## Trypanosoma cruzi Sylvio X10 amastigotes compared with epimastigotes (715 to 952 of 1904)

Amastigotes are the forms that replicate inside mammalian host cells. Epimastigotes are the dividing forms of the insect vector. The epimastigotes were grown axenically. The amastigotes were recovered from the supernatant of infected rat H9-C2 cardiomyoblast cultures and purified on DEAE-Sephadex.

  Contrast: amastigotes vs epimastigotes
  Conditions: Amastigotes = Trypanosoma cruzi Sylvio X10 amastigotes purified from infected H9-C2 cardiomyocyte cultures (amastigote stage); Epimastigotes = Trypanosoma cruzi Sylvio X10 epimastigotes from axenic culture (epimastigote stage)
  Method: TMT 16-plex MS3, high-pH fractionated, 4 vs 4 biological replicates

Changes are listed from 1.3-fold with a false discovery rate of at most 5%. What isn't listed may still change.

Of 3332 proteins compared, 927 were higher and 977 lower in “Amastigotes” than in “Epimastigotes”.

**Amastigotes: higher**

| gene | protein | fold change | consistent replicates |
| --- | --- | --- | --- |
| ECC02_004614 | Cleavage and polyadenylation specificity factor subunit 5 | 2.8-fold | 4/4 |
| TCDM_06527 | Rab GDP dissociation inhibitor | 2.8-fold | 4/4 |
| C3747_107g50 | Putative retrotransposon hot spot (RHS) protein | 2.8-fold | 4/4 |
| C4B63_22g87 | Transcription elongation factor 1 homolog | 2.8-fold | 4/4 |
| TCDM_03499 | Defective in cullin neddylation protein | 2.8-fold | 4/4 |
| Tc00.1047053504431.64 | High mobility group protein, putative | 2.8-fold | 4/4 |
| ECC02_006224 | Sialidase domain-containing protein | 2.8-fold | 4/4 |
| C4B63_16g105 | Coronin | 2.8-fold | 4/4 |
| TCDM_14097 | EF-hand domain-containing protein | 2.8-fold | 4/4 |
| C3747_68g74 | Superoxide dismutase | 2.8-fold | 4/4 |
| C4B63_40g25 | Putative Biotin--acetyl-CoA-carboxylase ligase | 2.8-fold | 4/4 |
| C4B63_26g278 | Arginine kinase | 2.8-fold | 4/4 |
| C4B63_29g223 | Putative trans-sialidase, Group II | 2.8-fold | 4/4 |
| MOQ_000118 | Basal body component, putative | 2.8-fold | 4/4 |
| TCDM_02059 | Dynein regulatory complex subunit 3 | 2.7-fold | 4/4 |
| TCDM_05507 | Uncharacterized protein | 2.7-fold | 4/4 |
| C4B63_28g48 | Putative transcription elongation factor | 2.7-fold | 4/4 |
| TCDM_06728 | J domain-containing protein | 2.7-fold | 4/4 |
| C3747_7g136 | Zinc-finger of a C2HC-type | 2.7-fold | 4/4 |
| C3747_18g224 | Activator of Hsp90 ATPase AHSA1-like N-terminal domain-containing protein | 2.7-fold | 4/4 |
| C3747_47g127 | Uncharacterized protein | 2.7-fold | 4/4 |
| C4B63_480g12 | Putative cysteine peptidase | 2.7-fold | 4/4 |
| Tc00.1047053503897.70 | Uncharacterized protein | 2.7-fold | 4/4 |
| C4B63_122g4 | Metal-dependent protein hydrolase | 2.7-fold | 4/4 |
| C4B63_19g135 | Ubiquitin carboxyl-terminal hydrolase | 2.7-fold | 4/4 |
| TCDM_06209 | Fatty acyl CoA synthetase 2 | 2.7-fold | 4/4 |
| TCDM_10531 | p-nitrophenylphosphatase | 2.7-fold | 4/4 |
| C4B63_14g17 | Putative small G-protein | 2.7-fold | 4/4 |
| TCDM_00817 | Uncharacterized protein | 2.7-fold | 4/4 |
| C4B63_23g234 | Putative inosine-adenosine-guanosine-nucleosidehydrolase | 2.7-fold | 4/4 |
| C4B63_95g37 | Uncharacterized protein | 2.7-fold | 3/3 |
| C4B63_11g52 | Uncharacterized protein | 2.7-fold | 3/3 |
| C3747_121g20 | Putative heat shock protein Hsp20 | 2.7-fold | 4/4 |
| C4B63_212g12 | ATPase ASNA1 homolog | 2.7-fold | 4/4 |
| TCDM_14074 | Ubiquitin-conjugating enzyme e2 | 2.6-fold | 4/4 |
| TCDM_07343 | Flagellar attachment zone protein 1 | 2.6-fold | 4/4 |
| TCDM_13787 | Peptidyl-prolyl cis-trans isomerase | 2.6-fold | 4/4 |
| Tc00.1047053508173.100 | Monooxygenase, putative | 2.6-fold | 4/4 |
| Tc00.1047053510761.14 | 60S ribosomal protein L26, putative | 2.6-fold | 4/4 |
| TCDM_06816 | Nucleoporin | 2.6-fold | 4/4 |
| TCDM_10376 | Uncharacterized protein | 2.6-fold | 4/4 |
| Tc00.1047053505843.24 | Succinate dehydrogenase, putative | 2.6-fold | 4/4 |
| C3747_411g14 | Putative retrotransposon hot spot (RHS) protein | 2.6-fold | 4/4 |
| C4B63_2g294 | peptidylprolyl isomerase | 2.6-fold | 4/4 |
| ECC02_004732 | Cyclic nucleotide-binding domain-containing protein | 2.6-fold | 4/4 |
| Tc00.1047053507023.230 | Splicing factor 3A, putative | 2.6-fold | 4/4 |
| C4B63_2g448 | Putative Unc104-like kinesin | 2.6-fold | 4/4 |
| C4B63_3g1120 | ARMET C-terminal domain-containing protein | 2.6-fold | 4/4 |
| C4B63_80g16 | Uncharacterized protein | 2.6-fold | 4/4 |
| C4B63_43g863c | BolA-like protein | 2.6-fold | 4/4 |
| TCDM_08009 | Isovaleryl-coA dehydrogenase | 2.6-fold | 4/4 |
| Tc00.1047053511511.159 | Zinc-finger protein, putative | 2.6-fold | 4/4 |
| Tc00.1047053505931.40 | Histone H3, putative | 2.5-fold | 4/4 |
| C3747_19g72 | Kinetoplast DNA-associated protein | 2.5-fold | 4/4 |
| C4B63_30g290 | Putative mercaptopyruvate sulfurtransferase | 2.5-fold | 4/4 |
| C4B63_4g320 | Uncharacterized protein | 2.5-fold | 4/4 |
| Tc00.1047053509245.10 | Uncharacterized protein | 2.5-fold | 4/4 |
| TCDM_12384 | Retrotransposon hot spot (RHS) protein | 2.5-fold | 4/4 |
| C3747_103g77 | Putative Thioesterase superfamily | 2.5-fold | 4/4 |
| KATNA1 | Katanin p60 ATPase-containing subunit A1 | 2.5-fold | 4/4 |
| TCDM_01341 | Transmembrane protein | 2.5-fold | 4/4 |
| C4B63_14g222 | Uncharacterized protein | 2.5-fold | 4/4 |
| C3747_1g70 | ADP-ribosylation factor | 2.5-fold | 4/4 |
| C4B63_20g349 | Uncharacterized protein | 2.5-fold | 4/4 |
| C4B63_13g120 | Uncharacterized protein | 2.5-fold | 4/4 |
| C4B63_4g171 | Putative enoyl-CoA hydratase, mitochondrial | 2.5-fold | 4/4 |
| C3747_547g11 | Phosphoinositide phospholipase C | 2.5-fold | 4/4 |
| C3747_7g360 | Putative cdc2-related kinase 1 | 2.5-fold | 4/4 |
| C4B63_47g73 | Putative importin beta-1 subunit | 2.5-fold | 4/4 |
| TCDM_00709 | Unspecified product | 2.5-fold | 4/4 |
| TCDM_14344 | Translationally controlled tumor protein (TCTP) | 2.5-fold | 4/4 |
| C4B63_40g33 | Proteasome inhibitor PI31 subunit | 2.5-fold | 4/4 |
| C3747_21g202 | U2A'/phosphoprotein 32 family A C-terminal domain-containing protein | 2.5-fold | 4/4 |
| C4B63_111g39 | non-specific serine/threonine protein kinase | 2.5-fold | 4/4 |
| Tc00.1047053508153.400 | non-specific serine/threonine protein kinase | 2.5-fold | 4/4 |
| TCDM_00469 | Protein SEY1 homolog | 2.5-fold | 4/4 |
| C4B63_127g27 | Cilia- and flagella-associated protein 43 | 2.5-fold | 4/4 |
| C4B63_208g24 | Putative nucleoporin (NUP54/57) | 2.5-fold | 4/4 |
| TCDM_02529 | Rab-GAP TBC domain-containing protein | 2.5-fold | 4/4 |
| Tc00.1047053511867.190 | Tubulin gamma chain | 2.5-fold | 4/4 |
| C4B63_78g45 | EF-hand domain-containing protein | 2.5-fold | 4/4 |
| C4B63_243g12 | Vta1/callose synthase N-terminal domain-containing protein | 2.5-fold | 4/4 |
| Tc00.1047053507625.183 | Longin domain-containing protein | 2.5-fold | 4/4 |
| TCDM_06825 | Uncharacterized protein | 2.5-fold | 4/4 |
| Tc00.1047053511909.40 | Succinate dehydrogenase [ubiquinone] flavoprotein subunit, mitochondrial | 2.5-fold | 4/4 |
| C4B63_14g184 | Uncharacterized protein | 2.5-fold | 4/4 |
| C4B63_19g141 | Electron transfer flavoprotein subunit beta | 2.5-fold | 4/4 |
| C4B63_10g439 | Putative heat shock protein 90 | 2.5-fold | 4/4 |
| C4B63_32g213 | Uncharacterized protein | 2.4-fold | 4/4 |
| C4B63_31g107 | Uncharacterized protein | 2.4-fold | 3/3 |
| C4B63_23g85 | Leucine-rich repeat-containing protein | 2.4-fold | 4/4 |
| C3747_147g87 | Conserved oligomeric Golgi complex subunit 8 | 2.4-fold | 4/4 |
| C4B63_93g71 | Putative soluble N-ethylmaleimide sensitive factor (NSF) attachment protein | 2.4-fold | 4/4 |
| Tc00.1047053504199.20 | P25-alpha | 2.4-fold | 4/4 |
| TCDM_14336 | Ras-related protein rab-2a | 2.4-fold | 4/4 |
| C4B63_23g208 | Putative RNA polymerase-associated protein CTR9 | 2.4-fold | 4/4 |
| TCDM_00644 | RRM domain-containing protein | 2.4-fold | 4/4 |
| TCDM_00444 | U2 small nuclear ribonucleoprotein 40K | 2.4-fold | 4/4 |
| C4B63_49g183 | Uncharacterized protein | 2.4-fold | 4/4 |
| TCDM_04375 | non-specific serine/threonine protein kinase | 2.4-fold | 3/3 |
| C4B63_14g37 | RanBD1 domain-containing protein | 2.4-fold | 4/4 |
| TCDM_03193 | Clathrin heavy chain | 2.4-fold | 4/4 |
| Tc00.1047053506885.14 | Ribosomal protein L37 | 2.4-fold | 3/3 |
| Tc00.1047053507209.10 | Small nuclear ribonucleoprotein protein, putative | 2.4-fold | 4/4 |
| C4B63_18g29 | Putative phosphopantothenoylcysteine decarboxylase | 2.4-fold | 4/4 |
| C4B63_339g2 | Putative cytidine deaminase-like protein | 2.4-fold | 4/4 |
| TCDM_01736 | NadR/Ttd14 AAA domain-containing protein | 2.3-fold | 4/4 |
| C3747_176g64 | Putative ribonucleoprotein p18, mitochondrial | 2.3-fold | 4/4 |
| C4B63_143g20 | glutamine synthetase | 2.3-fold | 4/4 |
| C4B63_18g305 | Putative ADP-ribosylation factor-like protein | 2.3-fold | 4/4 |
| TCDM_01282 | Glucosidase 2 subunit beta | 2.3-fold | 4/4 |
| C4B63_150g36 | Putative membrane-bound acid phosphatase 2 | 2.3-fold | 4/4 |
| ECC02_007114 | RanBP2-type domain-containing protein | 2.3-fold | 4/4 |
| TCDM_06519 | UDP-glucose:glycoprotein glucosyltransferase | 2.3-fold | 4/4 |
| C4B63_22g51 | Cytidyltransferase-like domain-containing protein | 2.3-fold | 4/4 |
| C4B63_91g37 | ATP synthase subunit alpha, mitochondrial | 2.3-fold | 4/4 |
| C4B63_30g212 | Uncharacterized protein | 2.3-fold | 4/4 |
| TCDM_06051 | Uncharacterized protein | 2.3-fold | 4/4 |
| C4B63_10g522 | FACT complex subunit | 2.3-fold | 4/4 |

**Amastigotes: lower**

| gene | protein name | fold change | consistent replicates |
| --- | --- | --- | --- |
| Tc00.1047053506247.30 | RNA editing complex protein MP63, putative | 2.9-fold | 4/4 |
| MOQ_007223 | Methylthioribose-1-phosphate isomerase | 2.9-fold | 3/3 |
| Tc00.1047053507547.40 | Enoyl-CoA hydratase/Enoyl-CoA isomerase/3-hydroxyacyl-CoA dehydrogenase, putative | 2.9-fold | 3/3 |
| Tc00.1047053506739.50 | Heat shock protein HslVU, ATPase subunit HslU, putative | 2.9-fold | 4/4 |
| C3747_203g65 | Putative trans-sialidase, Group VI | 2.9-fold | 3/3 |
| C4B63_34g316 | SRP9 domain-containing protein | 2.9-fold | 4/4 |
| C3747_146g13 | Putative 60S ribosomal protein L13a | 2.9-fold | 4/4 |
| C4B63_2g383 | Putative RNA editing complex protein MP46 | 2.9-fold | 4/4 |
| C3747_148g107 | Uncharacterized protein | 2.9-fold | 4/4 |
| C3747_33g77 | Sucrase/ferredoxin-like family protein | 2.9-fold | 4/4 |
| Tc00.1047053508661.20 | Ubiquitin-ribosomal protein eL40 fusion protein | 2.9-fold | 4/4 |
| Tc00.1047053511515.40 | Heat shock 70 kDa protein, mitochondrial, putative | 2.9-fold | 4/4 |
| C3747_155g32 | RNA-binding protein NOB1 | 2.9-fold | 4/4 |
| ECC02_009752 | Uncharacterized protein | 2.9-fold | 4/4 |
| C3747_324g15 | Methyltransferase type 11 domain-containing protein | 2.9-fold | 4/4 |
| P26795 | Large ribosomal subunit protein P2-B | 2.9-fold | 4/4 |
| C4B63_44g118 | Uncharacterized protein | 2.9-fold | 4/4 |
| ATOM69 | ATOM69 protein | 2.9-fold | 4/4 |
| TCDM_03061 | COX assembly mitochondrial protein | 2.9-fold | 3/3 |
| C3747_18g1042c | Putative 40S ribosomal protein S27 | 2.9-fold | 3/3 |
| C4B63_235g11 | Transmembrane protein | 2.8-fold | 3/3 |
| C4B63_193g13 | Nodulin-like domain-containing protein | 2.8-fold | 4/4 |
| TCDM_00204 | Uncharacterized protein | 2.8-fold | 3/3 |
| C4B63_56g90 | NADH dehydrogenase [ubiquinone] 1 beta subcomplex subunit 11, mitochondrial | 2.8-fold | 4/4 |
| C4B63_18g2 | Putative L-threonine 3-dehydrogenase | 2.8-fold | 4/4 |
| TCDM_09818 | Fe2OG dioxygenase domain-containing protein | 2.8-fold | 4/4 |
| MOQ_002274 | Crooked neck | 2.8-fold | 3/3 |
| ECC02_001571 | AB hydrolase-1 domain-containing protein | 2.8-fold | 2/2 |
| C3747_135g34 | Uncharacterized protein | 2.8-fold | 2/2 |
| C4B63_112g23 | Putative pantothenate kinase subunit | 2.8-fold | 4/4 |
| TCDM_04267 | Generic methyltransferase | 2.8-fold | 4/4 |
| C4B63_331g5 | Hexosyltransferase | 2.8-fold | 4/4 |
| C4B63_4g1393c | U1-type domain-containing protein | 2.8-fold | 2/2 |
| C3747_19g182 | Ribosome assembly factor mrt4 | 2.8-fold | 4/4 |
| TCDM_13904 | Uncharacterized protein | 2.8-fold | 3/3 |
| TCDM_04343 | Uncharacterized protein | 2.8-fold | 4/4 |
| TCDM_00165 | Peroxin 19 | 2.8-fold | 4/4 |
| C3747_41g83 | Eukaryotic translation initiation factor 4E-4 | 2.8-fold | 3/3 |
| C4B63_10g416 | Uncharacterized protein | 2.8-fold | 2/2 |
| TCDM_00707 | Lanosterol 14-alpha-demethylase | 2.8-fold | 4/4 |
| Tc00.1047053504105.20 | Eukaryotic translation initiation factor 5, putative | 2.8-fold | 3/3 |
| TCDM_07607 | Nascent polypeptide-associated complex subunit beta | 2.8-fold | 4/4 |
| TCDM_08229 | Eukaryotic translation initiation factor 3 subunit a | 2.8-fold | 4/4 |
| C3747_13g41 | Putative arginine N-methyltransferase | 2.8-fold | 4/4 |
| C3747_33g1455c | Uncharacterized protein | 2.8-fold | 4/4 |
| C4B63_59g129 | Putative MIX protein | 2.8-fold | 3/3 |
| C4B63_2g517 | 60S acidic ribosomal protein P0 | 2.8-fold | 4/4 |
| C4B63_55g91 | WW domain-containing protein | 2.8-fold | 3/3 |
| C4B63_69g57 | Putative UMP-CMP kinase, mitochondrial | 2.7-fold | 4/4 |
| C4B63_235g5 | Ubiquinone biosynthesis protein COQ4 homolog, mitochondrial | 2.7-fold | 2/2 |
| TCDM_07072 | tRNA 4-demethylwyosine synthase (AdoMet-dependent) | 2.7-fold | 3/3 |
| Tc00.1047053508461.480 | 60S ribosomal protein L23, putative | 2.7-fold | 4/4 |
| C3747_37g173 | Putative ATP-dependent RNA helicase | 2.7-fold | 4/4 |
| ECC02_007511 | arginine--tRNA ligase | 2.7-fold | 4/4 |
| TCDM_06490 | PIH1D1/2/3 CS-like domain-containing protein | 2.7-fold | 3/3 |
| C4B63_220g13 | Peptidyl-prolyl cis-trans isomerase | 2.7-fold | 3/3 |
| Tc00.1047053509353.60 | Calmodulin, putative | 2.7-fold | 4/4 |
| Tc00.1047053511807.60 | Uncharacterized protein | 2.7-fold | 3/3 |
| C4B63_58g59 | CHAT domain-containing protein | 2.7-fold | 3/3 |
| Tc00.1047053511001.120 | 60S ribosomal protein L18a | 2.7-fold | 4/4 |
| MOQ_004735 | Kinesin, putative | 2.7-fold | 3/3 |
| C3747_73g316c | Putative ribosomal protein L24 | 2.7-fold | 4/4 |
| Tc00.1047053410923.20 | Retrotransposon hot spot (RHS) protein, putative | 2.7-fold | 4/4 |
| C4B63_19g114 | COP9 signalosome complex subunit 7 | 2.7-fold | 3/3 |
| C4B63_123g35 | HEAT repeat-containing protein 1 | 2.7-fold | 4/4 |
| ECC02_011813 | Tr-type G domain-containing protein | 2.7-fold | 4/4 |
| C4B63_81g59 | Glucokinase | 2.7-fold | 4/4 |
| C4B63_30g130 | Mitochondrial RNA binding complex 1 subunit | 2.7-fold | 4/4 |
| C3747_85g180 | Putative signal recognition particle | 2.7-fold | 4/4 |
| C4B63_227g5 | Transmembrane protein | 2.7-fold | 3/3 |
| C3747_74g75 | ATP-dependent protease ATPase subunit HslU2 | 2.7-fold | 4/4 |
| C3747_124g69 | Putative 60S ribosomal protein L11 | 2.7-fold | 4/4 |
| TCDM_08491 | aspartate--tRNA ligase | 2.7-fold | 4/4 |
| Tc00.1047053508625.150 | L-ribulokinase, putative | 2.7-fold | 3/3 |
| C4B63_11g473 | DNL-type domain-containing protein | 2.7-fold | 4/4 |
| C4B63_40g98 | Uncharacterized protein | 2.7-fold | 2/2 |
| C4B63_43g153 | Plant heme peroxidase family profile domain-containing protein | 2.7-fold | 4/4 |
| TCDM_08806 | Uncharacterized protein | 2.7-fold | 4/4 |
| C3747_41g203 | Putative co-chaperone GrpE | 2.7-fold | 4/4 |
| MOQ_000680 | glutamine--fructose-6-phosphate transaminase (isomerizing) | 2.7-fold | 3/3 |
| C4B63_28g171 | Putative RNA-binding protein 38 | 2.6-fold | 3/3 |
| Tc00.1047053509215.10 | DNA polymerase | 2.6-fold | 4/4 |
| TCDM_04644 | Phosphotransferase | 2.6-fold | 4/4 |
| TCDM_02119 | Homoserine kinase | 2.6-fold | 4/4 |
| C4B63_64g115 | Uncharacterized protein | 2.6-fold | 4/4 |
| TCDM_14188 | COX assembly mitochondrial protein | 2.6-fold | 3/3 |
| TCDM_08350 | Acetyl-coenzyme A synthetase | 2.6-fold | 4/4 |
| ECC02_000358 | Zinc finger CCCH domain-containing protein 47 | 2.6-fold | 3/3 |
| TCDM_04545 | Mitochondrial import receptor subunit | 2.6-fold | 4/4 |
| TCDM_00228 | galactokinase | 2.6-fold | 4/4 |
| ECC02_009284 | Electon transport protein SCO1/SCO2 | 2.6-fold | 3/3 |
| C4B63_9g246 | Putative rRNA methyltransferase | 2.6-fold | 4/4 |
| ECC02_013812 | Peptidase M20 dimerisation domain-containing protein | 2.6-fold | 3/3 |
| TCDM_11776 | Uncharacterized protein | 2.6-fold | 4/4 |
| C4B63_31g226 | Putative glutamine dependent carbamoyl-phosphate synthase | 2.6-fold | 4/4 |
| TCDM_03848 | Uncharacterized protein | 2.6-fold | 3/3 |
| C3747_4g773 | adenine phosphoribosyltransferase | 2.6-fold | 4/4 |
| C4B63_145g31 | Aldose 1-epimerase | 2.6-fold | 3/3 |
| Tc00.1047053507949.50 | Uncharacterized protein | 2.6-fold | 4/4 |
| MOQ_005889 | Uncharacterized protein | 2.6-fold | 3/3 |
| C4B63_212g19 | Putative 40S ribosomal protein S21 | 2.6-fold | 4/4 |
| C4B63_25g240 | Putative Macro domain containing protein | 2.6-fold | 4/4 |
| Tc00.1047053507951.160 | Succinate dehydrogenase flavoprotein subunit | 2.6-fold | 3/3 |
| TCDM_03040 | U-box domain protein | 2.6-fold | 4/4 |
| TCDM_04552 | Ribonucleoside-diphosphate reductase | 2.6-fold | 4/4 |
| C4B63_6g263 | Putative membrane-bound acid phosphatase | 2.6-fold | 2/2 |
| C3747_329g18 | Putative DIS3-like exonuclease | 2.6-fold | 3/3 |
| C4B63_4g513 | Target of rapamycin complex subunit LST8 | 2.6-fold | 3/3 |
| C4B63_18g183 | Putative damage-specific DNA binding protein | 2.6-fold | 3/3 |
| C4B63_164g14 | Putative trans-sialidase, Group II | 2.6-fold | 3/3 |
| C4B63_42g179 | Ribosome biogenesis regulatory protein | 2.6-fold | 4/4 |
| C3747_29g255 | Putative Unc104-like kinesin | 2.6-fold | 4/4 |
| C4B63_45g211 | Putative acyl-CoA dehydrogenase, mitochondrial | 2.6-fold | 4/4 |
| TCDM_02118 | RNA-binding protein | 2.6-fold | 4/4 |
| C3747_47g274 | Uncharacterized protein | 2.6-fold | 4/4 |
| TCDM_08489 | Uncharacterized protein | 2.5-fold | 4/4 |
| Tc00.1047053506679.100 | 40S ribosomal protein S18, putative | 2.5-fold | 4/4 |
| TCDM_08472 | AMP-dependent synthetase/ligase domain-containing protein | 2.5-fold | 3/3 |
| C4B63_2g799 | tRNA wybutosine-synthesizing protein 4 | 2.5-fold | 4/4 |